# Gja4 – Gap junction alpha-4 protein, Mus musculus

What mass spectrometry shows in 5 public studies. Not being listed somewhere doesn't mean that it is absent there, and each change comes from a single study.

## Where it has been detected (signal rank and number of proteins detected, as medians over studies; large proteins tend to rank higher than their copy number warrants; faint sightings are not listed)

full-grown oocytes  rank 2200 of 4200 (1 study)
MII oocytes  rank 3000 of 5200 (2 studies, 2500 to 3600)
late 1-cell embryo  rank 3300 of 5200 (2 studies, 3300 to 3400)
glomeruli  rank 6600 of 9700 (1 study)

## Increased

4 weeks vs 1 week of age — brain of C57BL/6J mice — quantified only in 4 weeks (n=9)

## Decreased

4F mini-oocytes (day 21) vs in vivo fully grown oocytes — oocyte-like cells (mini-oocytes) induced in culture from mouse embryonic stem cells vs fully grown oocytes collected from ovaries of mice — 7.2-fold (n=3)
8F mini-oocytes (day 21) vs in vivo fully grown oocytes — oocyte-like cells (mini-oocytes) induced in culture from mouse embryonic stem cells vs fully grown oocytes collected from ovaries of mice — 3.3-fold (n=3)
morula vs 8-cell embryo — mouse oocytes and preimplantation embryos — 2-fold (n=3)